== CELE_F32D8.12, D-lactate dehydrogenase (cytochrome), Caenorhabditis elegans ==

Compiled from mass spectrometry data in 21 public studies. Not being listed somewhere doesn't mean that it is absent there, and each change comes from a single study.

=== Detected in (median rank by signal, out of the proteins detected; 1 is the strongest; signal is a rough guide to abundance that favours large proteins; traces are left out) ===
- whole animal: #1000 of 4700 (4 studies, 680 to 1100)
- whole organism: #1000 of 4100 (6 studies, 610 to 1400)
- whole body: #1400 of 5100 (5 studies, 930 to 2100)
- intestine: #1100 of 2100 (1 study)
- young adult: #2100 of 5200 (2 studies, 1200 to 2900)
- larva: #2200 of 3300 (1 study)

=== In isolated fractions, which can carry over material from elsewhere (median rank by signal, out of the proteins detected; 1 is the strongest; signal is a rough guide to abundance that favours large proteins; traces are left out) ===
- whole-animal lysate, insoluble fraction: #340 of 2700 (1 study)
- whole-animal lysate, soluble fraction: #690 of 4000 (1 study)
- whole animal, insoluble fraction: #820 of 3900 (1 study)

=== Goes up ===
- whole daf-2(e1370) mutant Caenorhabditis elegans larvae; L3 larvae (exiting dauer) vs dauer larvae: quantified only in L3 larva (n=3)

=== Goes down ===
- insoluble protein aggregates from Caenorhabditis elegans; day 6 vs day 0, wild type: 2.5-fold (n=3)
- whole Caenorhabditis elegans worms; ufd-3 mutant vs wild type: 2.2-fold (n=3)
- whole adult C. elegans worms; day 15 vs day 1 of adulthood, wild type: 2.5-fold (n=4)
- whole adult Caenorhabditis elegans worms fed E. coli HT115; ncl-1 RNAi vs control RNAi at adult day 2: 1.6-fold (n=5)
- whole adult Caenorhabditis elegans worms fed E. coli HT115; ncl-1 RNAi vs control RNAi at adult day 6: 1.5-fold (n=5)
- whole adult Caenorhabditis elegans worms fed E. coli HT115; adult day 12 vs adult day 2, both control RNAi: 1.8-fold (n=5)
- whole adult Caenorhabditis elegans npr-8 mutant worms; Pseudomonas aeruginosa PA14 infection vs E. coli OP50 in npr-8 mutant worms: 4.2-fold (n=5)
- whole 4-day-old adult Caenorhabditis elegans EG1285 unc-47p::GFP GABAergic reporter worms; 200 µg/mL silica nanoparticles vs water mock control: 1.8-fold (n=6)

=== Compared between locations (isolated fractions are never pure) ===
- Caenorhabditis elegans; gonad vs intestine, single-worm tissue: 14-fold lower (n=6)
- Caenorhabditis elegans; gonad vs intestine: quantified only in intestine (n=3)